A8K588 (cDNA FLJ76823, highly similar to Homo sapiens splicing factor, arginine/serine-rich 6 (SFRS6), mRNA) in Homo sapiens

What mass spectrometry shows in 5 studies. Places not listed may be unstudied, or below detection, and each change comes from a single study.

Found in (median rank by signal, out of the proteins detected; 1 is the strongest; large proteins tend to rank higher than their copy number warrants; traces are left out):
- coronary artery smooth muscle cells	no. 580 of 3600 (2 studies, 330 to 820)
- craniopharyngioma	no. 890 of 5300 (1 study)
- hTERT-BJ-5ta fibroblasts	no. 1100 of 2300 (1 study)
- T2 cells	no. 1700 of 4700 (1 study)